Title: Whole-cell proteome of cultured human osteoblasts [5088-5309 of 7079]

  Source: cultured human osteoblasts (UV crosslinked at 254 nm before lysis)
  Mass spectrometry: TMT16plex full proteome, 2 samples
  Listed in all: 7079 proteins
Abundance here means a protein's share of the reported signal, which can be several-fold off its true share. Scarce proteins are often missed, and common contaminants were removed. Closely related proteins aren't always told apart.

symbol,name,amount (ppm),found in
NQO2,Ribosyldihydronicotinamide dehydrogenase [quinone],22,2/2
PHACTR2,Phosphatase and actin regulator,22,2/2
ICE1,Little elongation complex subunit 1,22,2/2
EHMT1,Histone-lysine N-methyltransferase EHMT1,22,2/2
NUDT19,Acyl-coenzyme A diphosphatase NUDT19,22,2/2
DNAJB9,DnaJ homolog subfamily B member 9,22,2/2
G3V4G9,UDP-glucose--hexose-1-phosphate uridylyltransferase,22,2/2
PHF20L1,PHD finger protein 20-like protein 1,22,2/2
SERPINB9,Serpin B9,22,2/2
A0A096LNU2,Protein LOC102723897,22,1/2
MEAF6,Chromatin modification-related protein MEAF6,22,2/2
CENPB,Major centromere autoantigen B,22,2/2
MPG,DNA-3-methyladenine glycosylase,22,2/2
HDDC2,5'-deoxynucleotidase HDDC2,22,2/2
TMEM41A,Transmembrane protein 41A,22,2/2
CDC20,Cell division cycle protein 20 homolog,22,2/2
TEX2,Testis-expressed sequence 2 protein,22,2/2
STX10,Syntaxin-10,22,2/2
SELO,Selenoprotein O,22,2/2
MANEA,"Glycoprotein endo-alpha-1,2-mannosidase",22,2/2
PAPD5,Non-canonical poly(A) RNA polymerase PAPD5,22,2/2
TRAPPC1,Trafficking protein particle complex subunit 1,22,2/2
CSTF2T,Cleavage stimulation factor subunit 2 tau variant,22,2/2
BCL7C,B-cell CLL/lymphoma 7 protein family member C,22,2/2
EP300,Histone acetyltransferase p300,22,2/2
QPCTL,Glutaminyl-peptide cyclotransferase-like protein,22,2/2
ETS1,Protein C-ets-1,22,2/2
ABT1,Activator of basal transcription 1,22,2/2
CCNK,Cyclin-K,22,2/2
WDR89,WD repeat-containing protein 89,22,2/2
ARAF,Serine/threonine-protein kinase A-Raf,22,2/2
BRD9,Bromodomain-containing protein 9,22,2/2
WDR37,WD repeat-containing protein 37,22,2/2
VRK2,Serine/threonine-protein kinase VRK2,22,2/2
MIER1,Mesoderm induction early response protein 1,22,2/2
H1-2,Histone H1.2,22,2/2
GLE1,mRNA export factor GLE1,22,2/2
TRIM27,Zinc finger protein RFP,22,2/2
CRIPT,Cysteine-rich PDZ-binding protein,22,2/2
POLR2H,"DNA-directed RNA polymerases I, II, and III subunit RPABC3",22,2/2
AGO1,Protein argonaute-1,22,2/2
C2CD2,C2 domain-containing protein 2,22,2/2
TNFAIP8L3,Tumor necrosis factor alpha-induced protein 8-like protein 3,22,2/2
CCDC59,Thyroid transcription factor 1-associated protein 26,22,2/2
STBD1,Starch-binding domain-containing protein 1,22,2/2
NFATC1,"Nuclear factor of activated T-cells, cytoplasmic 1",21,2/2
ZFPL1,Zinc finger protein-like 1,21,2/2
SUOX,"Sulfite oxidase, mitochondrial",21,2/2
MACO1,Macoilin,21,2/2
NCAPH,Condensin complex subunit 2,21,2/2
KANSL3,KAT8 regulatory NSL complex subunit 3,21,2/2
GDAP1,Ganglioside-induced differentiation-associated protein 1,21,2/2
QRSL1,"Glutamyl-tRNA(Gln) amidotransferase subunit A, mitochondrial",21,2/2
BLOC1S5,Biogenesis of lysosome-related organelles complex 1 subunit 5,21,2/2
MAP4K2,Mitogen-activated protein kinase kinase kinase kinase,21,2/2
FAM213B,Prostamide/prostaglandin F synthase,21,2/2
A0A087WY67,Glutathione S-transferase theta-2,21,2/2
CNPY4,Protein canopy homolog 4,21,2/2
BET1L,BET1-like protein,21,2/2
FOSL2,Fos-related antigen 2,21,2/2
MRPS10,Small ribosomal subunit protein uS10m,21,2/2
FOXP1,Forkhead box protein P1,21,2/2
MIS12,Protein MIS12 homolog,21,2/2
TMCO1,Transmembrane and coiled-coil domain-containing protein 1,21,2/2
MRM1,"rRNA methyltransferase 1, mitochondrial",21,2/2
C8orf33,UPF0488 protein C8orf33,21,2/2
RPS6KA5,Ribosomal protein S6 kinase,21,2/2
SCRN3,Secernin-3,21,2/2
MELK,Maternal embryonic leucine zipper kinase,21,2/2
FKBP1A,Peptidyl-prolyl cis-trans isomerase FKBP1A,21,2/2
PLAUR,Urokinase plasminogen activator surface receptor,21,2/2
MCRS1,Microspherule protein 1,21,2/2
MTX3,Metaxin-3,21,2/2
LONP2,"Lon protease homolog 2, peroxisomal",21,2/2
PM20D2,Xaa-Arg dipeptidase,21,2/2
URGCP,Up-regulator of cell proliferation,21,2/2
CIAO2A,Cytosolic iron-sulfur assembly component 2A,21,2/2
RNF167,E3 ubiquitin-protein ligase RNF167,21,1/2
PITPNC1,Cytoplasmic phosphatidylinositol transfer protein 1,21,2/2
CWF19L2,CWF19-like protein 2,21,2/2
CKS1B,Cyclin-dependent kinases regulatory subunit 1,21,2/2
MTHFSD,Methenyltetrahydrofolate synthase domain-containing protein,21,2/2
RNF14,E3 ubiquitin-protein ligase RNF14,21,2/2
DHX34,Probable ATP-dependent RNA helicase DHX34,21,2/2
UHRF2,E3 ubiquitin-protein ligase UHRF2,21,2/2
MRTFA,MKL/myocardin-like protein 1,21,2/2
SMYD4,SET and MYND domain-containing protein 4,21,2/2
TRAPPC10,Trafficking protein particle complex subunit 10,21,2/2
ETV6,Transcription factor ETV6,21,2/2
ZHX3,Zinc fingers and homeoboxes protein 3,21,2/2
IRF2,Interferon regulatory factor 2,21,2/2
MPC2,Mitochondrial pyruvate carrier 2,21,2/2
TUBGCP4,Gamma-tubulin complex component 4,21,2/2
MAGI3,"Membrane-associated guanylate kinase, WW and PDZ domain-containing protein 3",21,2/2
SLC29A1,Equilibrative nucleoside transporter 1,21,2/2
COPZ1,Coatomer subunit zeta-1,21,2/2
WDTC1,WD and tetratricopeptide repeats protein 1,21,2/2
RUFY3,Protein RUFY3,21,2/2
ZNF384,Zinc finger protein 384,21,2/2
SGTA,Small glutamine-rich tetratricopeptide repeat-containing protein alpha,21,2/2
OXSM,"3-oxoacyl-[acyl-carrier-protein] synthase, mitochondrial",21,2/2
UQCC1,Ubiquinol-cytochrome c reductase complex assembly factor 1,21,2/2
EXOC6,Exocyst complex component 6,21,2/2
NFAT5,Nuclear factor of activated T-cells 5,21,2/2
NRDE2,Nuclear exosome regulator NRDE2,21,2/2
MPHOSPH9,M-phase phosphoprotein 9,21,2/2
AGPAT4,1-acyl-sn-glycerol-3-phosphate acyltransferase delta,21,2/2
USP3,Ubiquitin carboxyl-terminal hydrolase 3,21,2/2
DTWD1,DTW domain-containing protein 1,21,2/2
POT1,"POT1 protection of telomeres 1 homolog (S. pombe), isoform CRA_a",21,2/2
TMEM106A,Transmembrane protein 106A,21,2/2
CHTF18,Chromosome transmission fidelity protein 18 homolog,21,2/2
SARS2,"Serine--tRNA ligase, mitochondrial",21,2/2
STAMBPL1,AMSH-like protease,21,2/2
ZNF532,Zinc finger protein 532,21,2/2
CDR2L,Cerebellar degeneration-related protein 2-like,21,2/2
TTC21B,Tetratricopeptide repeat protein 21B,21,2/2
NISCH,Nischarin,21,2/2
RNASET2,Ribonuclease T2,21,2/2
SUZ12,Polycomb protein SUZ12,21,2/2
CEP250,Centrosome-associated protein CEP250,21,2/2
LARP6,La-related protein 6,21,2/2
XRCC4,DNA repair protein XRCC4,21,2/2
TFCP2,Alpha-globin transcription factor CP2,21,2/2
TBCK,TBC domain-containing protein kinase-like protein,20,2/2
SCAMP2,Secretory carrier-associated membrane protein 2,20,2/2
HTRA2,"Serine protease HTRA2, mitochondrial",20,2/2
CPVL,Probable serine carboxypeptidase CPVL,20,2/2
ROR1,Inactive tyrosine-protein kinase transmembrane receptor ROR1,20,2/2
SLC2A1,"Solute carrier family 2, facilitated glucose transporter member 1",20,2/2
GPR108,Protein GPR108,20,2/2
TSPYL1,Testis-specific Y-encoded-like protein 1,20,2/2
ATP11B,Phospholipid-transporting ATPase IF,20,2/2
OSBPL5,Oxysterol-binding protein-related protein 5,20,2/2
TAF5L,TAF5-like RNA polymerase II p300/CBP-associated factor-associated factor 65 kDa subunit 5L,20,2/2
MEX3D,RNA-binding protein MEX3D,20,2/2
CHD6,Chromodomain-helicase-DNA-binding protein 6,20,2/2
IGFBP5,Insulin-like growth factor-binding protein 5,20,2/2
ATP6V0C,V-type proton ATPase 16 kDa proteolipid subunit c,20,2/2
MLLT1,Protein ENL,20,2/2
TRIT1,tRNA dimethylallyltransferase,20,2/2
CACTIN,Splicing factor Cactin,20,2/2
FIP1L1,Pre-mRNA 3'-end-processing factor FIP1,20,2/2
ARL6,ADP-ribosylation factor-like protein 6,20,2/2
MXRA5,Matrix-remodeling-associated protein 5,20,2/2
CASC3,Protein CASC3,20,2/2
TBP,TATA-box-binding protein,20,2/2
AURKB,Aurora kinase B,20,2/2
ZNF806,Zinc finger protein 806,20,2/2
SVIP,Small VCP/p97-interacting protein,20,2/2
INPP5A,"Type I inositol 1,4,5-trisphosphate 5-phosphatase",20,2/2
KDM2A,Lysine-specific demethylase 2A,20,2/2
C3orf38,Uncharacterized protein C3orf38,20,2/2
C19orf47,Uncharacterized protein C19orf47,20,2/2
BBS4,Bardet-Biedl syndrome 4 protein,20,2/2
MYO19,Unconventional myosin-XIX,20,2/2
FAM32A,Protein FAM32A,20,2/2
KLHL42,Kelch-like protein 42,20,2/2
AKAP17A,A-kinase anchor protein 17A,20,2/2
TOMM7,Mitochondrial import receptor subunit TOM7 homolog,20,1/2
DOCK4,Dedicator of cytokinesis protein 4,20,2/2
FOXJ2,Forkhead box protein J2,20,2/2
DCUN1D3,DCN1-like protein 3,20,2/2
CRTC3,CREB-regulated transcription coactivator 3,20,2/2
SELT,Selenoprotein T,20,2/2
RSPRY1,RING finger and SPRY domain-containing protein 1,20,2/2
IREB2,Iron-responsive element-binding protein 2,20,2/2
NDUFB11,"NADH dehydrogenase [ubiquinone] 1 beta subcomplex subunit 11, mitochondrial",20,2/2
CFAP298,Cilia- and flagella-associated protein 298,20,2/2
GMEB1,Glucocorticoid modulatory element-binding protein 1,20,2/2
RNF25,E3 ubiquitin-protein ligase RNF25,20,2/2
MARCHF5,E3 ubiquitin-protein ligase MARCHF5,20,2/2
PFDN5,Prefoldin subunit 5,20,2/2
FMN1,Formin-1,20,2/2
WWTR1,WW domain-containing transcription regulator protein 1,20,2/2
CNOT6L,CCR4-NOT transcription complex subunit 6-like,20,2/2
FGFR1,Fibroblast growth factor receptor,20,2/2
FAM136A,Protein FAM136A,20,2/2
MRPL33,Large ribosomal subunit protein bL33m,20,2/2
DNTTIP1,Deoxynucleotidyltransferase terminal-interacting protein 1,20,2/2
URI1,Unconventional prefoldin RPB5 interactor 1,19,2/2
PNPLA8,Calcium-independent phospholipase A2-gamma,19,2/2
TRIM24,Transcription intermediary factor 1-alpha,19,2/2
OGFOD3,2-oxoglutarate and iron-dependent oxygenase domain-containing protein 3,19,2/2
POP4,Ribonuclease P protein subunit p29,19,2/2
THNSL1,Threonine synthase-like 1,19,2/2
ACYP2,Acylphosphatase,19,2/2
OSBPL10,Oxysterol-binding protein-related protein 10,19,2/2
POGK,Pogo transposable element with KRAB domain,19,2/2
ACTR5,Actin-related protein 5,19,2/2
TAPT1,Transmembrane anterior posterior transformation protein 1 homolog,19,2/2
ZBTB7A,Zinc finger and BTB domain-containing protein 7A,19,2/2
DNAH2,Dynein axonemal heavy chain 2,19,2/2
ASF1B,Histone chaperone ASF1B,19,2/2
ALKBH3,Alpha-ketoglutarate-dependent dioxygenase alkB homolog 3,19,2/2
TECPR2,Tectonin beta-propeller repeat-containing protein 2,19,2/2
TMEM115,Transmembrane protein 115,19,2/2
RBM42,RNA-binding protein 42,19,2/2
PCYOX1L,Prenylcysteine oxidase-like,19,2/2
OCLN,Occludin,19,2/2
WDR47,WD repeat-containing protein 47,19,2/2
MRPS6,Small ribosomal subunit protein bS6m,19,2/2
PDCD1LG2,Programmed cell death 1 ligand 2,19,2/2
DMXL2,DmX-like protein 2,19,2/2
CWC25,Pre-mRNA-splicing factor CWC25 homolog,19,2/2
MLPH,Melanophilin,19,2/2
SGTB,Small glutamine-rich tetratricopeptide repeat-containing protein beta,19,2/2
STARD10,PCTP-like protein,19,2/2
DIXDC1,Dixin,19,2/2
PHF8,Histone lysine demethylase PHF8,19,2/2
WDR45,WD repeat domain phosphoinositide-interacting protein 4,19,2/2
CNOT11,CCR4-NOT transcription complex subunit 11,19,2/2
COLEC12,Collectin-12,19,2/2
ALG10,"Dol-P-Glc:Glc(2)Man(9)GlcNAc(2)-PP-Dol alpha-1,2-glucosyltransferase",19,2/2
TNXB,Tenascin-X,19,1/2
CHEK2,Serine/threonine-protein kinase Chk2,19,2/2
BRD7,Bromodomain-containing protein 7,19,2/2
MRPL10,Large ribosomal subunit protein uL10m,19,2/2
NR2C2,Nuclear receptor subfamily 2 group C member 2,19,2/2
TSR3,18S rRNA aminocarboxypropyltransferase,19,2/2
SLC8A1,Sodium/calcium exchanger 1,19,2/2
CLK3,Dual specificity protein kinase CLK3,19,2/2